== Ice2 (Interactor of little elongation complex ELL subunit 2), Rattus norvegicus [D3ZIQ8] ==

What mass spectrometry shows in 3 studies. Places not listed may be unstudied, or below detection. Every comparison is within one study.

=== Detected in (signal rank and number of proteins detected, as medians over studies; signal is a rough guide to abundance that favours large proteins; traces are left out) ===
  ovary | #1400 of 2300 (1 study)
  heart primordium | #2600 of 7200 (1 study)
  primitive heart tube | #3700 of 7100 (1 study)

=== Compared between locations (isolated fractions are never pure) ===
  Rattus norvegicus INS-1E cells | cytoplasm vs total lysate | 4.1× higher (n=3)